== Galectin-9 (LGALS9), Bos taurus ==

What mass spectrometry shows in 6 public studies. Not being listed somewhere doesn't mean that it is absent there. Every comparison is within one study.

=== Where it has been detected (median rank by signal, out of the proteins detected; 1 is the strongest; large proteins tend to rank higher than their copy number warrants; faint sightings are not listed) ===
* submandibular gland [rank 1600 of 3100 (1 study)]
* rumen epithelium [rank 1700 of 3000 (1 study)]
* anterior pituitary [rank 2000 of 3800 (1 study)]
* kidney [rank 2600 of 5200 (1 study)]
* testis [rank 2600 of 4400 (1 study)]

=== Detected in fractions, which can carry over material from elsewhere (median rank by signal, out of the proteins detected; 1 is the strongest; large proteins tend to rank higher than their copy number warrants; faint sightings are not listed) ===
* oviduct, decellularized extracellular matrix [rank 430 of 2500 (1 study)]
* endometrium, decellularized extracellular matrix [rank 460 of 1900 (1 study)]
* ovarian medulla, decellularized extracellular matrix [rank 640 of 2200 (1 study)]